Aedes aegypti Uncharacterized protein (5564319)

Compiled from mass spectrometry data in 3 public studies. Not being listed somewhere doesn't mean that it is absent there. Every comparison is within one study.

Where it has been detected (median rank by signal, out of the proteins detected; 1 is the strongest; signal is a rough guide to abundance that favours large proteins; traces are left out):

* embryo (Aedes aegypti with Wolbachia pipientis)  rank 620 of 1000 (1 study)
* Aag-2 cells (Aedes aegypti with Chikungunya virus)  rank 860 of 1300 (1 study)
* testis (Aedes aegypti with Wolbachia pipientis)  rank 1400 of 2400 (1 study)
* midgut  rank 1800 of 2900 (1 study)